Title: Secreted protein (ZMO1976), Zymomonas mobilis

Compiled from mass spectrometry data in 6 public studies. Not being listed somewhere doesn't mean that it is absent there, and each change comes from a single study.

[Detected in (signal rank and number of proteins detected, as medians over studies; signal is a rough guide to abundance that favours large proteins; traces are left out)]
- cultured cells  rank 880 of 1500 (5 studies, 740 to 1100)

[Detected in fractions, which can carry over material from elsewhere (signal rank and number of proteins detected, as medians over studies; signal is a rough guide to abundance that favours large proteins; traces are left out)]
- cultured cells, culture medium  rank 260 of 1200 (1 study)

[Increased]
- Zymomonas mobilis ZM4 cultures in minimal glucose medium; oxygen exposure for 120 min vs anaerobic time zero: 1.5-fold (n=3)

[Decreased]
- cell pellets of Zymomonas mobilis ZM4 expressing Caulobacter crescentus glycosyl hydrolase GH3; cellobiose-adapted growth vs glucose growth: 4.9-fold (n=3)
- extracellular fraction (culture supernatant) of Zymomonas mobilis ZM4 expressing Caulobacter crescentus glycosyl hydrolase GH3; cellobiose-adapted growth vs glucose growth: 23-fold (n=3)
- extracellular fraction (culture supernatant) of Zymomonas mobilis ZM4 expressing Caulobacter crescentus glycosyl hydrolase GH3; sucrose-adapted growth vs glucose growth: 3.5-fold (n=3)
- Zymomonas mobilis ZM4 cells grown in rich medium with glucose; aerobic vs anaerobic growth, rich medium, growth phase: 1.6-fold (n=3)
- Zymomonas mobilis ZM4 cells grown in rich medium with glucose; aerobic vs anaerobic growth, rich medium, stationary phase: 1.6-fold (n=3)
- Zymomonas mobilis ZM4 cultures grown anaerobically; 25% hydrolysate vs minimal medium: 2.1-fold (n=3)
- Zymomonas mobilis ZM4 cultures grown anaerobically; 0.3 M ethanol vs untreated minimal medium: 2-fold (n=3)
- Zymomonas mobilis ZM4 cultures grown anaerobically; 0.6 M ethanol vs untreated minimal medium: 2-fold (n=3)
- Zymomonas mobilis ZM4 cultures grown anaerobically; 0.8 M ethanol vs untreated minimal medium: 2.4-fold (n=3); this study has 2 more such comparisons